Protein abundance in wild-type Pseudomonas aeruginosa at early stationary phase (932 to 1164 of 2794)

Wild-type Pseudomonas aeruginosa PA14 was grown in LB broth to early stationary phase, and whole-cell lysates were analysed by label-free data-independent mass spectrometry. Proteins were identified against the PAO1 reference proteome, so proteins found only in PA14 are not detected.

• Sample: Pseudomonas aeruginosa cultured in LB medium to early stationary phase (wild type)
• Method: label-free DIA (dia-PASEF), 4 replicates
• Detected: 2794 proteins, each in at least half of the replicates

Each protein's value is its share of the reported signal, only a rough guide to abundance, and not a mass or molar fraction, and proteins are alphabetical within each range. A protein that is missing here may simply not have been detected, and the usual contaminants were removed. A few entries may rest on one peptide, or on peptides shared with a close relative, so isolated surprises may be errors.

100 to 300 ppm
Gene,Name
acpP2,Acyl carrier protein 2
acsA2,Acetyl-coenzyme A synthetase 2
algB,Alginate biosynthesis transcriptional regulatory protein AlgB
aprD,Alkaline protease secretion ATP-binding protein AprD
argB,Acetylglutamate kinase
argC,N-acetyl-gamma-glutamyl-phosphate reductase
aspA,Aspartate ammonia-lyase
astD,N-succinylglutamate 5-semialdehyde dehydrogenase
astE,Succinylglutamate desuccinylase
atsA,Arylsulfatase
blc,Outer membrane lipoprotein Blc
braF,High-affinity branched-chain amino acid transport ATP-binding protein BraF
brlR,Transcriptional regulator BrlR
cafA,Ribonuclease G
cbrA,histidine kinase
ccmF,Cytochrome c-type biogenesis protein CcmF
ccoN2,cytochrome-c oxidase
ccoP2,Cbb3-type cytochrome c oxidase subunit
coaE,Dephospho-CoA kinase
cynS,Cyanate hydratase
czcC,Outer membrane protein CzcC
dctP,C4-dicarboxylate-binding periplasmic protein DctP
dgt2,Deoxyguanosinetriphosphate triphosphohydrolase-like protein
dhcA,3-oxoadipate CoA-transferase
dhcB,3-oxoadipate CoA-transferase
dnr,Transcriptional regulator Dnr
dsbE,Thiol:disulfide interchange protein DsbE
epd,D-erythrose 4-phosphate dehydrogenase
exsD,Transcriptional antiactivator ExsD
fabF1,3-oxoacyl-[acyl-carrier-protein] synthase 2
fadH1,"2,4-dienoyl-CoA reductase FadH1"
fgtA,"Flagellar glycosyl transferase, FgtA"
fimX,FimX
fliA,RNA polymerase sigma factor FliA
fliM,Flagellar motor switch protein FliM
fruA,protein-N(pi)-phosphohistidine--D-fructose phosphotransferase
fruR,Fructose transport system repressor FruR
ftsE,Cell division ATP-binding protein FtsE
ftsX,Cell division protein FtsX
fumC2,Fumarate hydratase class II 2
gbcA,Glycine betaine monooxygenase oxygenase subunit
gbuA,Guanidinobutyrase
glnE,Bifunctional glutamine synthetase adenylyltransferase/adenylyl-removing enzyme
gloA,Lactoylglutathione lyase
glpR,Glycerol-3-phosphate regulon repressor
glpT,Glycerol-3-phosphate transporter
gltB,Glutamate synthase large chain
gmhB,"D-glycero-beta-D-manno-heptose-1,7-bisphosphate 7-phosphatase"
gntR,HTH-type transcriptional regulator GntR
gpsA,Glycerol-3-phosphate dehydrogenase [NAD(P)+]
hisC1,Histidinol-phosphate aminotransferase 1
hom,Homoserine dehydrogenase
hprA,Glycerate dehydrogenase
hscA,Chaperone protein HscA homolog
htpX,Protease HtpX
ilvD,Dihydroxy-acid dehydratase
impA,Immunomodulating metalloprotease
iscA,Iron-binding protein IscA
iscU,Iron-sulfur cluster assembly scaffold protein IscU
ispE,4-diphosphocytidyl-2-C-methyl-D-erythritol kinase
ispH,4-hydroxy-3-methylbut-2-enyl diphosphate reductase
ladS,histidine kinase
lepB,Signal peptidase I
leuC,3-isopropylmalate dehydratase large subunit
lldA,L-lactate dehydrogenase
lolA,Outer-membrane lipoprotein carrier protein
lolB,Outer-membrane lipoprotein LolB
lptC,Lipopolysaccharide export system protein LptC
lptE,LPS-assembly lipoprotein LptE
lysP,Lysine-specific permease
metE,5-methyltetrahydropteroyltriglutamate--homocysteine methyltransferase
metF,Methylenetetrahydrofolate reductase
mexH,Probable Resistance-Nodulation-Cell Division (RND) efflux membrane fusion protein
mexT,Transcriptional regulator MexT
mmsA,Methylmalonate-semialdehyde dehydrogenase [acylating]
mnmG,tRNA uridine 5-carboxymethylaminomethyl modification enzyme MnmG
motB,Chemotaxis protein MotB
mreC,Cell shape-determining protein MreC
mucB,Sigma factor AlgU regulatory protein MucB
murA,UDP-N-acetylglucosamine 1-carboxyvinyltransferase
murG,UDP-N-acetylglucosamine--N-acetylmuramyl-(pentapeptide) pyrophosphoryl-undecaprenol N-acetylglucosamine transferase
narH,Respiratory nitrate reductase beta chain
opdT,Tyrosine porin OpdT
opgG,Glucans biosynthesis protein G
opgH,Glucans biosynthesis glucosyltransferase H
oprC,Copper transport outer membrane porin OprC
osmC,Osmotically inducible protein OsmC
oxyR,Hydrogen peroxide-inducible genes activator
PA0057,Metallo-beta-lactamase domain-containing protein
PA0134,Guanine deaminase
PA0359,Multidrug transporter
PA0418,Uncharacterized protein
PA0457,Putative ATP-dependent zinc protease domain-containing protein
PA0462,Putative ATP-dependent zinc protease domain-containing protein
PA0664,Polymer-forming cytoskeletal protein
PA0744,3-hydroxyisobutyryl-CoA hydrolase
PA0805,DUF3509 domain-containing protein
PA0862,TenA family transcriptional regulator
PA0926,Uncharacterized protein
PA0937,DUF2058 domain-containing protein
PA0947,Chromosomal replication initiator protein DnaA domain-containing protein
PA0961,Probable cold-shock protein
PA1064,Lipoprotein
PA1122,Peptide deformylase
PA1304,Probable oligopeptidase
PA1327,Serine protease
PA1344,Probable short-chain dehydrogenase
PA1429,Probable cation-transporting P-type ATPase
PA1520,Probable transcriptional regulator
PA1742,Probable amidotransferase
PA1769,Putative phosphoenolpyruvate synthase regulatory protein
PA1817,SnoaL-like domain-containing protein
PA1821,Probable enoyl-CoA hydratase/isomerase
PA1941,Cytochrome c domain-containing protein
PA2197,Enoyl reductase (ER) domain-containing protein
PA2265,Gluconate dehydrogenase
PA2542,Translocation/assembly module TamB
PA2554,Probable short-chain dehydrogenase
PA2559,DUF4946 domain-containing protein
PA2737,HTH merR-type domain-containing protein
PA2765,Dyp-type peroxidase C-terminal domain-containing protein
PA2776,FAD dependent oxidoreductase domain-containing protein
PA2812,Probable ATP-binding component of ABC transporter
PA2821,Probable glutathione S-transferase
PA2841,Probable enoyl-CoA hydratase/isomerase
PA2983,Probable tolQ-type transport protein
PA3023,Probable lipid kinase YegS-like
PA3045,Probable two-component response regulator
PA3053,Probable hydrolytic enzyme
PA3070,MoxR family ATPase
PA3093,CN hydrolase domain-containing protein
PA3262,Peptidyl-prolyl cis-trans isomerase
PA3270,N-acetyltransferase domain-containing protein
PA3415,Dihydrolipoamide acetyltransferase component of pyruvate dehydrogenase complex
PA3440,SMc04008-like domain-containing protein
PA3468,Mechanosensitive ion channel MscS domain-containing protein
PA3613,Xylulose 5-phosphate/Fructose 6-phosphate phosphoketolase N-terminal domain-containing protein
PA3723,Probable FMN oxidoreductase
PA3804,HTH cro/C1-type domain-containing protein
PA3846,Isochorismatase-like domain-containing protein
PA3908,Immunity protein 52 domain-containing protein
PA3992,Lytic murein transglycosylase
PA3998,UPF0250 protein PA3998
PA4015,MaoC-like domain-containing protein
PA4061,Probable thioredoxin
PA4192,Probable ATP-binding component of ABC transporter
PA4349,Acyl-CoA dehydrogenase
PA4384,Chromosome partitioning protein ParB
PA4398,histidine kinase
PA4400,8-oxo-dGTP diphosphatase
PA4434,Probable oxidoreductase
PA4445,GTP cyclohydrolase 1 type 2 homolog
PA4458,3-deoxy-D-manno-octulosonate 8-phosphate phosphatase KdsC
PA4474,Metalloprotease TldD
PA4496,Probable binding protein component of ABC transporter
PA4535,DUF1780 domain-containing protein
PA4564,CreA protein
PA4615,Flavodoxin/ferredoxin--NADP reductase
PA4651,Probable pili assembly chaperone
PA4667,TPR repeat-containing protein PA4667
PA4786,Probable short-chain dehydrogenase
PA4831,Probable transcriptional regulator
PA4966,Phytase-like domain-containing protein
PA5001,Glycosyltransferase
PA5004,Probable glycosyl transferase
PA5028,AAA domain-containing protein
PA5055,Gamma-butyrobetaine hydroxylase-like N-terminal domain-containing protein
PA5074,Probable ATP-binding component of ABC transporter
PA5196,Putative ATP-dependent zinc protease domain-containing protein
PA5208,TIGR00153 family protein
PA5247,UPF0178 protein PA5247
PA5307,Dicarboxylate transport domain-containing protein
PA5317,Probable binding protein component of ABC dipeptide transporter
PA5335,YicC family protein
PA5378,ABC-type glycine betaine transport system substrate-binding domain-containing protein
PA5423,DUF3299 domain-containing protein
PA5436,Biotin carboxylase
PA5446,DUF1127 domain-containing protein
PA5498,High-affinity zinc uptake system protein ZnuA
PA5505,Probable TonB-dependent receptor
PA5546,Polyketide synthase methyltransferase domain-containing protein
panD,Aspartate 1-decarboxylase
parC,DNA topoisomerase 4 subunit A
pcaC,Gamma-carboxymuconolactone decarboxylase
pcaR,Transcriptional regulator PcaR
pdxA,4-hydroxythreonine-4-phosphate dehydrogenase
pepP,Aminopeptidase P
pgi,Glucose-6-phosphate isomerase
pgk,Phosphoglycerate kinase
pgl,6-phosphogluconolactonase
phaC1,Poly(3-hydroxyalkanoic acid) synthase 1
phnA,"Anthranilate synthase component 1, pyocyanine specific"
phnX,Phosphonoacetaldehyde hydrolase
phoP,Two-component response regulator PhoP
pntAA,proton-translocating NAD(P)(+) transhydrogenase
pppA,protein-serine/threonine phosphatase
prfB,Peptide chain release factor 2
proS,Proline--tRNA ligase
pstB,Phosphate import ATP-binding protein PstB
ptpA,protein-tyrosine-phosphatase
purM,Phosphoribosylformylglycinamidine cyclo-ligase
purN,Phosphoribosylglycinamide formyltransferase
pxpA1,5-oxoprolinase subunit A 1
pyrB,Aspartate carbamoyltransferase catalytic subunit
pyrC,Dihydroorotase
quiP,Acyl-homoserine lactone acylase QuiP
rapA,RNA polymerase-associated protein RapA
rbfA,Ribosome-binding factor A
recD,RecBCD enzyme subunit RecD
rimO,Ribosomal protein uS12 methylthiotransferase RimO
rlmL,Ribosomal RNA large subunit methyltransferase K/L
rlmM,Ribosomal RNA large subunit methyltransferase M
rluC,Ribosomal large subunit pseudouridine synthase C
rnpA,Ribonuclease P protein component
rnt,Ribonuclease T
roxS,histidine kinase
spoT,"guanosine-3',5'-bis(diphosphate) 3'-diphosphatase"
srkA,Stress response kinase A
tgt,Queuine tRNA-ribosyltransferase
thiD,Phosphomethylpyrimidine kinase
tpm,Thiopurine S-methyltransferase
truB,tRNA pseudouridine synthase B
trxB2,Thioredoxin reductase
tusD,Sulfurtransferase TusD homolog
tyrS2,Tyrosine--tRNA ligase 2
ubiG,Ubiquinone biosynthesis O-methyltransferase
ubiH,UbiH protein
valS,Valine--tRNA ligase
wspE,histidine kinase
xcpT,Type II secretion system core protein G
xenB,Xenobiotic reductase
ychF,Ribosome-binding ATPase YchF
yfiB,Outer-membrane lipoprotein YfiB